Helicobacter pylori dnaJ Chaperone protein DnaJ [Q9ZJQ2]

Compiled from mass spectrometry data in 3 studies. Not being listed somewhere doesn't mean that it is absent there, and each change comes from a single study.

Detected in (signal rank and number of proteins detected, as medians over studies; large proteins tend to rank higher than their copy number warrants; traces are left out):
* cultured cells	#600 of 1100 (3 studies, 530 to 930)

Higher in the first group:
* shaving supernatant of live Helicobacter pylori strain J99 cells; trypsin shaving vs no trypsin, 10 min, unfixed cells: 7.8-fold (n=4)
* shaving supernatant of live Helicobacter pylori strain J99 cells; trypsin shaving vs no trypsin, 20 min, unfixed cells: 8.9-fold (n=4)
* shaving supernatant of live Helicobacter pylori strain J99 cells; trypsin shaving vs no trypsin, 30 min, unfixed cells: 8.9-fold (n=4)
* shaving supernatant of live Helicobacter pylori strain J99 cells; trypsin shaving vs no trypsin, 30 min, PFA-fixed cells: quantified only in fixed trypsin 30 (n=4)